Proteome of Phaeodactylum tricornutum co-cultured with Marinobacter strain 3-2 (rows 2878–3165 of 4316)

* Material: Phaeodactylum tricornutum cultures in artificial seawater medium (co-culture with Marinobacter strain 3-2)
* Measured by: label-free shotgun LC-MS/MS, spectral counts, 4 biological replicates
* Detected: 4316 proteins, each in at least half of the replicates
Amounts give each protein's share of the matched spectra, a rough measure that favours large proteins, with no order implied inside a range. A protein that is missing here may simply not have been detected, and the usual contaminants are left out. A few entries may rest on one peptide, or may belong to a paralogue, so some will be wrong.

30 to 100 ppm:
id,protein name,matched species
2746670750,Ga0206392_3002 2-dehydro-3-deoxyphosphooctonate aldolase (KDO 8-P synthase) [uncultured Rhodobacteriaceae sp. PT6CLA],
2785629291,Ga0264245_0564 DNA-binding protein HU-beta,Marinobacter sp.
2785629324,Ga0264245_0597 acyl carrier protein,Marinobacter sp.
2785630346,Ga0264245_1619 TRAP-type C4-dicarboxylate transport system substrate-binding protein,Marinobacter sp.
2785631434,Ga0264245_2707 succinate dehydrogenase subunit B,Marinobacter sp.
2785631435,Ga0264245_2708 succinate dehydrogenase subunit A,Marinobacter sp.
ACT1,Actin/actin like protein {ECO:0000313,
ADY18499.1,NADH dehydrogenase subunit 6 (mitochondrion),Phaeodactylum tricornutum
ADY18518.1,ribosomal protein S7 (mitochondrion),Phaeodactylum tricornutum
ADY18527.1,ribosomal protein L16 (mitochondrion),Phaeodactylum tricornutum
CAMK2,Calcium/calmodulin-dependent protein kinase {ECO:0000313,
CATR1,Caltractin {ECO:0000313,
CDKA1,Predicted protein {ECO:0000313,
CRTISO1,Carotenoid isomerase {ECO:0000313,
CUL1_1,CULlin protein 3 {ECO:0000313,
CUL1_2,CULlin protein 4 {ECO:0000313,
DRR2,Diatom response regulator 2 {ECO:0000313,
HDER1-2,Predicted protein {ECO:0000313,
HELICASE_4,Predicted protein {ECO:0000313,
KAS,3-ketoacyl-CoA synthase {ECO:0000256,
ME1,Predicted protein {ECO:0000313,
NTT5,Nucleotide transporter 5 {ECO:0000313,
PGP_2,Phosphoglycolate phosphatase {ECO:0000313,
Phatr3_draftJ1216.p1,Predicted protein {ECO:0000313,
Phatr3_draftJ1396.p1,Predicted protein {ECO:0000313,
Phatr3_draftJ1463.p1,Predicted protein {ECO:0000313,
Phatr3_draftJ1654.p1,Two-pore calcium channel {ECO:0000313,
Phatr3_draftJ1812.p1,Predicted protein {ECO:0000313,
Phatr3_EG00186.p1,,
Phatr3_EG00257.p1,,
Phatr3_EG00494.p1,,
Phatr3_EG00684.p1,,
Phatr3_EG01075.p1,,
Phatr3_EG01417.p1,,
Phatr3_EG01420.p1,,
Phatr3_EG01582.p1,,
Phatr3_EG01763.p1,,
Phatr3_EG01803.p1,,
Phatr3_EG01873.p1,,
Phatr3_EG01945.p1,,
Phatr3_EG01963.p1,,
Phatr3_EG01991.p1,,
Phatr3_EG02111.p1,,
Phatr3_EG02197.p1,Predicted protein {ECO:0000313,
Phatr3_EG02252.p1,Predicted protein {ECO:0000313,
Phatr3_EG02381.p1,"3,4-dihydroxy-2-butanone 4-phosphate synthase {ECO:0000256",
Phatr3_EG02435.p1,Predicted protein {ECO:0000313,
Phatr3_EG02500.p1,Predicted protein {ECO:0000313,
Phatr3_EG02525.p1,Monogalactosyldiacylglycerol synthase {ECO:0000313,
Phatr3_EG02556.p1,Peptidyl-prolyl cis-trans isomerase {ECO:0000256,
Phatr3_EG02564.p1,Predicted protein {ECO:0000313,
Phatr3_EG02594.p1,Predicted protein {ECO:0000313,
Phatr3_EG02603.p1,Predicted protein {ECO:0000313,
Phatr3_EG02615.p1,Predicted protein {ECO:0000313,
Phatr3_J10122.p1,Predicted protein {ECO:0000313,
Phatr3_J10398.p1,Uridine kinase {ECO:0000256,
Phatr3_J10674.p1,,
Phatr3_J10821.p1,Predicted protein {ECO:0000313,
Phatr3_J10925.p1,Predicted protein {ECO:0000313,
Phatr3_J11368.p1,,
Phatr3_J11811.p1,Enoyl-coa hydratase {ECO:0000313,
Phatr3_J11866.p1,Predicted protein {ECO:0000313,
Phatr3_J12113.p1,Predicted protein {ECO:0000313,
Phatr3_J12309.p1,Predicted protein {ECO:0000313,
Phatr3_J12436.p1,Predicted protein {ECO:0000313,
Phatr3_J12759.p1,Predicted protein {ECO:0000313,
Phatr3_J12807.p1,Predicted protein {ECO:0000313,
Phatr3_J13053.p1,,
Phatr3_J13175.p1,Predicted protein {ECO:0000313,
Phatr3_J13233.p1,Predicted protein {ECO:0000313,
Phatr3_J13520.p1,Predicted protein {ECO:0000313,
Phatr3_J13691.p1,Predicted protein {ECO:0000313,
Phatr3_J13757.p1,Predicted protein {ECO:0000313,
Phatr3_J14307.p1,Predicted protein {ECO:0000313,
Phatr3_J14366.p1,Predicted protein {ECO:0000313,
Phatr3_J14850.p1,,
Phatr3_J15281.p1,Predicted protein {ECO:0000313,
Phatr3_J15354.p1,Predicted protein {ECO:0000313,
Phatr3_J15355.p1,Predicted protein {ECO:0000313,
Phatr3_J15516.p1,Predicted protein {ECO:0000313,
Phatr3_J16008.p1,Predicted protein {ECO:0000313,
Phatr3_J16295.p1,Predicted protein {ECO:0000313,
Phatr3_J16421.p1,Predicted protein {ECO:0000313,
Phatr3_J17794.p1,,
Phatr3_J17936.p1,Predicted protein {ECO:0000313,
Phatr3_J18080.p1,Predicted protein {ECO:0000313,
Phatr3_J18481.p1,,
Phatr3_J18693.p1,,
Phatr3_J19659.p1,Iron-containing dehydrogenase {ECO:0000313,
Phatr3_J1990.p1,Predicted protein {ECO:0000313,
Phatr3_J20833.p1,Predicted protein {ECO:0000313,
Phatr3_J21207.p1,Predicted protein {ECO:0000313,
Phatr3_J21557.p1,Predicted protein {ECO:0000313,
Phatr3_J228.p1,,
Phatr3_J24120.p1,,
Phatr3_J24922.p1,Predicted protein {ECO:0000313,
Phatr3_J25218.p1,Predicted protein {ECO:0000313,
Phatr3_J25422.p1,Predicted protein {ECO:0000313,
Phatr3_J26029.p1,Predicted protein {ECO:0000313,
Phatr3_J26035.p1,Predicted protein {ECO:0000313,
Phatr3_J27077.p1,,
Phatr3_J27286.p1,,
Phatr3_J30154.p1,Predicted protein {ECO:0000313,
Phatr3_J31465.p1,Predicted protein {ECO:0000313,
Phatr3_J3211.p1,Predicted protein {ECO:0000313,
Phatr3_J32841.p1,Predicted protein {ECO:0000313,
Phatr3_J32976.p1,Predicted protein {ECO:0000313,
Phatr3_J3351.p1,,
Phatr3_J33540.p1,Predicted protein {ECO:0000313,
Phatr3_J33622.p1,Predicted protein {ECO:0000313,
Phatr3_J33776.p1,Predicted protein {ECO:0000313,
Phatr3_J34275.p1,Predicted protein {ECO:0000313,
Phatr3_J35200.p1,Predicted protein {ECO:0000313,
Phatr3_J35461.p1,Predicted protein {ECO:0000313,
Phatr3_J35592.p1,Predicted protein {ECO:0000313,
Phatr3_J35623.p1,Predicted protein {ECO:0000313,
Phatr3_J35734.p1,Predicted protein {ECO:0000313,
Phatr3_J3578.p1,tRNA pseudouridine synthase {ECO:0000256,
Phatr3_J35858.p1,Predicted protein {ECO:0000313,
Phatr3_J36435.p1,Predicted protein {ECO:0000313,
Phatr3_J36476.p1,Predicted protein {ECO:0000313,
Phatr3_J36501.p1,Predicted protein {ECO:0000313,
Phatr3_J36844.p1,Predicted protein {ECO:0000313,
Phatr3_J36846.p1,Predicted protein {ECO:0000313,
Phatr3_J36880.p1,Predicted protein {ECO:0000313,
Phatr3_J36903.p1,Predicted protein {ECO:0000313,
Phatr3_J36940.p1,Predicted protein {ECO:0000313,
Phatr3_J37201.p1,Predicted protein {ECO:0000313,
Phatr3_J37492.p1,Predicted protein {ECO:0000313,
Phatr3_J38192.p1,Predicted protein {ECO:0000313,
Phatr3_J38227.p1,Predicted protein {ECO:0000313,
Phatr3_J38283.p1,Predicted protein {ECO:0000313,
Phatr3_J38642.p1,Predicted protein {ECO:0000313,
Phatr3_J39419.p1,,
Phatr3_J40606.p1,Predicted protein {ECO:0000313,
Phatr3_J40659.p1,Predicted protein {ECO:0000313,
Phatr3_J40774.p1,Predicted protein {ECO:0000313,
Phatr3_J40783.p1,Predicted protein {ECO:0000313,
Phatr3_J40891.p1,Predicted protein {ECO:0000313,
Phatr3_J41785.p1,Predicted protein {ECO:0000313,
Phatr3_J42432.p1,Predicted protein {ECO:0000313,
Phatr3_J42483.p1,Predicted protein {ECO:0000313,
Phatr3_J42646.p1,Predicted protein {ECO:0000313,
Phatr3_J42690.p1,Predicted protein {ECO:0000313,
Phatr3_J42850.p1,Predicted protein {ECO:0000313,
Phatr3_J42851.p1,Predicted protein {ECO:0000313,
Phatr3_J42907.p1,Acyl-coenzyme A dehydrogenase {ECO:0000313,
Phatr3_J42913.p1,,
Phatr3_J43116.p1,Predicted protein {ECO:0000313,
Phatr3_J43138.p1,Predicted protein {ECO:0000313,
Phatr3_J43213.p1,Predicted protein {ECO:0000313,
Phatr3_J43232.p1,Predicted protein {ECO:0000313,
Phatr3_J43299.p1,Predicted protein {ECO:0000313,
Phatr3_J43300.p1,Predicted protein {ECO:0000313,
Phatr3_J43315.p1,Predicted protein {ECO:0000313,
Phatr3_J43398.p1,Predicted protein {ECO:0000313,
Phatr3_J43438.p1,Predicted protein {ECO:0000313,
Phatr3_J43498.p1,Predicted protein {ECO:0000313,
Phatr3_J43779.p1,Predicted protein {ECO:0000313,
Phatr3_J43788.p1,Predicted protein {ECO:0000313,
Phatr3_J43917.p1,Predicted protein {ECO:0000313,
Phatr3_J43994.p1,Predicted protein {ECO:0000313,
Phatr3_J44040.p1,UDP-N-acetylglucosamine--peptide N-acetylglucosaminyltransferase {ECO:0000313,
Phatr3_J44153.p1,Predicted protein {ECO:0000313,
Phatr3_J44222.p1,Enhanced disease susceptibility 5-like protein {ECO:0000313,
Phatr3_J44321.p1,Predicted protein {ECO:0000313,
Phatr3_J44398.p1,Predicted protein {ECO:0000313,
Phatr3_J44417.p1,Predicted protein {ECO:0000313,
Phatr3_J44507.p1,Predicted protein {ECO:0000313,
Phatr3_J44692.p1,Predicted protein {ECO:0000313,
Phatr3_J44715.p1,Predicted protein {ECO:0000313,
Phatr3_J44738.p1,Predicted protein {ECO:0000313,
Phatr3_J44980.p1,Predicted protein {ECO:0000313,
Phatr3_J44999.p1,Predicted protein {ECO:0000313,
Phatr3_J45033.p1,Predicted protein {ECO:0000313,
Phatr3_J45088.p1,Predicted protein {ECO:0000313,
Phatr3_J45135.p1,Predicted protein {ECO:0000313,
Phatr3_J45308.p1,Ribokinase {ECO:0000313,
Phatr3_J45352.p1,Predicted protein {ECO:0000313,
Phatr3_J45364.p1,Predicted protein {ECO:0000313,
Phatr3_J45384.p1,Predicted protein {ECO:0000313,
Phatr3_J45565.p1,Predicted protein {ECO:0000313,
Phatr3_J45605.p1,Predicted protein {ECO:0000313,
Phatr3_J45635.p1,Predicted protein {ECO:0000313,
Phatr3_J45650.p1,Predicted protein {ECO:0000313,
Phatr3_J45659.p1,Predicted protein {ECO:0000313,
Phatr3_J45698.p1,Predicted protein {ECO:0000313,
Phatr3_J45746.p1,Predicted protein {ECO:0000313,
Phatr3_J45986.p1,Predicted protein {ECO:0000313,
Phatr3_J46277.p1,Predicted protein {ECO:0000313,
Phatr3_J46291.p1,Predicted protein {ECO:0000313,
Phatr3_J46356.p1,,
Phatr3_J46418.p1,Predicted protein {ECO:0000313,
Phatr3_J46440.p1,Predicted protein {ECO:0000313,
Phatr3_J46718.p1,,
Phatr3_J46719.p1,Predicted protein {ECO:0000313,
Phatr3_J46768.p1,Predicted protein {ECO:0000313,
Phatr3_J46842.p1,Predicted protein {ECO:0000313,
Phatr3_J46850.p1,Predicted protein {ECO:0000313,
Phatr3_J46953.p1,,
Phatr3_J4700.p1,Predicted protein {ECO:0000313,
Phatr3_J47001.p1,Predicted protein {ECO:0000313,
Phatr3_J47080.p1,Predicted protein {ECO:0000313,
Phatr3_J47184.p1,Predicted protein {ECO:0000313,
Phatr3_J47226.p1,Predicted protein {ECO:0000313,
Phatr3_J47268.p1,Predicted protein {ECO:0000313,
Phatr3_J47270.p1,Predicted protein {ECO:0000313,
Phatr3_J4741.p1,Predicted protein {ECO:0000313,
Phatr3_J47721.p1,Predicted protein {ECO:0000313,
Phatr3_J47765.p1,Predicted protein {ECO:0000313,
Phatr3_J47966.p1,Predicted protein {ECO:0000313,
Phatr3_J47982.p1,Predicted protein {ECO:0000313,
Phatr3_J47986.p1,Predicted protein {ECO:0000313,
Phatr3_J48086.p1,Predicted protein {ECO:0000313,
Phatr3_J48173.p1,Predicted protein {ECO:0000313,
Phatr3_J48260.p1,Predicted protein {ECO:0000313,
Phatr3_J48383.p1,Predicted protein {ECO:0000313,
Phatr3_J48430.p1,Predicted protein {ECO:0000313,
Phatr3_J48575.p1,Predicted protein {ECO:0000313,
Phatr3_J48742.p1,Predicted protein {ECO:0000313,
Phatr3_J48747.p1,Predicted protein {ECO:0000313,
Phatr3_J48827.p1,Predicted protein {ECO:0000313,
Phatr3_J48967.p1,Predicted protein {ECO:0000313,
Phatr3_J48977.p1,Predicted protein {ECO:0000313,
Phatr3_J49140.p1,Predicted protein {ECO:0000313,
Phatr3_J49185.p1,Predicted protein {ECO:0000313,
Phatr3_J49190.p1,Predicted protein {ECO:0000313,
Phatr3_J49200.p1,Predicted protein {ECO:0000313,
Phatr3_J49215.p1,Predicted protein {ECO:0000313,
Phatr3_J49279.p1,Predicted protein {ECO:0000313,
Phatr3_J49296.p1,Predicted protein {ECO:0000313,
Phatr3_J49316.p1,Predicted protein {ECO:0000313,
Phatr3_J49367.p1,Predicted protein {ECO:0000313,
Phatr3_J49453.p1,Predicted protein {ECO:0000313,
Phatr3_J49545.p1,Predicted protein {ECO:0000313,
Phatr3_J49580.p1,Predicted protein {ECO:0000313,
Phatr3_J49630.p1,Predicted protein {ECO:0000313,
Phatr3_J49658.p1,Predicted protein {ECO:0000313,
Phatr3_J49932.p1,Predicted protein {ECO:0000313,
Phatr3_J49956.p1,Predicted protein {ECO:0000313,
Phatr3_J49989.p1,Predicted protein {ECO:0000313,
Phatr3_J50116.p1,Predicted protein {ECO:0000313,
Phatr3_J50127.p1,Predicted protein {ECO:0000313,
Phatr3_J50216.p1,Predicted protein {ECO:0000313,
Phatr3_J50257.p1,Predicted protein {ECO:0000313,
Phatr3_J50316.p1,Predicted protein {ECO:0000313,
Phatr3_J50435.p1,Predicted protein {ECO:0000313,
Phatr3_J50556.p1,Predicted protein {ECO:0000313,
Phatr3_J50558.p1,Predicted protein {ECO:0000313,
Phatr3_J50959.p1,Predicted protein {ECO:0000313,
Phatr3_J51407.p1,,
Phatr3_J52094.p1,,
Phatr3_J52325.p1,Predicted protein {ECO:0000313,
Phatr3_J5236.p1,Predicted protein {ECO:0000313,
Phatr3_J54219.p1,,
Phatr3_J54528.p1,Enoyl-coa hydratase {ECO:0000313,
Phatr3_J54586.p1,Putative uncharacterized protein {ECO:0000313,
Phatr3_J5491.p1,Predicted protein {ECO:0000313,
Phatr3_J54920.p1,Predicted protein {ECO:0000313,
Phatr3_J55004.p1,Glucoamylase {ECO:0000313,
Phatr3_J6732.p1,Predicted protein {ECO:0000313,
Phatr3_J7293.p1,Predicted protein {ECO:0000313,
Phatr3_J7358.p1,Predicted protein {ECO:0000313,
Phatr3_J768.p1,,
Phatr3_J8024.p1,Predicted protein {ECO:0000313,
Phatr3_J8365.p1,Predicted protein {ECO:0000313,
Phatr3_J8518.p1,Predicted protein {ECO:0000313,
Phatr3_J859.p1,Predicted protein {ECO:0000313,
Phatr3_J8765.p1,Predicted protein {ECO:0000313,
Phatr3_J9259.p1,Predicted protein {ECO:0000313,
Phatr3_J9277.p1,Predicted protein {ECO:0000313,
Phatr3_J9321.p1,Predicted protein {ECO:0000313,
Phatr3_J9612.p1,Predicted protein {ECO:0000313,
Phatr3_J9684.p1,Predicted protein {ECO:0000313,
Phatr3_J9794.p1,,
Phatr3_J9890.p1,Predicted protein {ECO:0000313,
PTBZIP13,Predicted protein {ECO:0000313,
PTBZIP8,Predicted protein {ECO:0000313,
PTSLC4-6,Predicted protein {ECO:0000313,
RAS1,Predicted protein {ECO:0000313,
RBR,Predicted protein {ECO:0000313,
rpl29,Large ribosomal subunit protein uL29c,Phaeodactylum tricornutum
rps17,Small ribosomal subunit protein uS17c,Phaeodactylum tricornutum
SAE2,Sumo-activating enzyme 2 {ECO:0000313,
TRD1,,
UPL1,Ubiquitin-protein ligase 1 {ECO:0000313,
YP_874403.1,ferredoxin (chloroplast),Phaeodactylum tricornutum
ZEP2,Precursor of protein zeaxanthin epoxidase-like protein {ECO:0000313,